**Proteins captured by the metronidazole probe Metro-P1 in live Helicobacter pylori 26695**

Metronidazole is a 5-nitroimidazole prodrug that is reduced inside the bacterium to reactive intermediates which can covalently modify proteins. Metro-P1 is an alkyne-tagged ether analogue of metronidazole. Live H. pylori cells were exposed to the probe or to solvent alone, and labelled proteins were then clicked to biotin azide, pulled down on avidin beads and identified by label-free mass spectrometry; proteins enriched over the solvent control are candidate probe targets.

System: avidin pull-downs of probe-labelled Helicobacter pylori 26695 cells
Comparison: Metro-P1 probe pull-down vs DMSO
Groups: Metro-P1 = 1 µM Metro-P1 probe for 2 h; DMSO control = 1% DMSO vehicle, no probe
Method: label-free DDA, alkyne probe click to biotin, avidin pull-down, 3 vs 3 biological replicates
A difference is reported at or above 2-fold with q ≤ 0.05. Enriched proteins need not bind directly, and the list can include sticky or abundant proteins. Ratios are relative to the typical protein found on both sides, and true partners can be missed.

Of 838 proteins compared, 15 were enriched.

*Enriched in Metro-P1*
Thiol peroxidase (tpx) [O25151] [3×, 3/3 agree, q=0.0002]
Aminopyrimidine aminohydrolase (HP_1287) [O25874] [2.3×, 3/3 agree, q=0.005]
Outer membrane protein (Omp14) (HP_0671) [O25382] [2.2×, 3/3 agree, q=0.009]
Quinone-reactive Ni/Fe hydrogenase, cytochrome b subunit (HydC) (HP_0633) [O25350] [2.1×, 3/3 agree, q=0.03]
Outer membrane protein (Omp12) (O25222) [2.1×, 3/3 agree, q=0.04]
Chaperonin GroEL (groEL) [P42383] [2×, 3/3 agree, q=0.0005]
GTP cyclohydrolase-2 (ribA) [O08315] [2×, 3/3 agree, q=0.01]

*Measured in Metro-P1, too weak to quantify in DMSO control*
NH(3)-dependent NAD(+) synthetase (nadE) [O25096] [3/3 replicates]
Outer membrane protein (Omp6) (HP_0229) [O25015] [3/3 replicates]
Jag_N domain-containing protein (HP_1451) [O25990] [3/3 replicates]
DUF904 domain-containing protein (HP_0385) [O25147] [3/3 replicates]
RNA pyrophosphohydrolase (rppH) [O25826] [3/3 replicates]
Site-specific DNA-methyltransferase (adenine-specific) (HP_0593) [O25315] [3/3 replicates]
UDP-3-O-acyl-N-acetylglucosamine deacetylase (lpxC) [O25692] [3/3 replicates]
Flagellar motor switch protein FliN (HP_0584) [O25306] [3/3 replicates]

Thiol peroxidase and the chaperonin GroEL, two oxidative stress-response proteins, are among the enriched proteins. Several other proteins, including NAD synthetase and the flagellar switch protein FliN, were seen only in probe samples, and some could reflect background binding to the beads.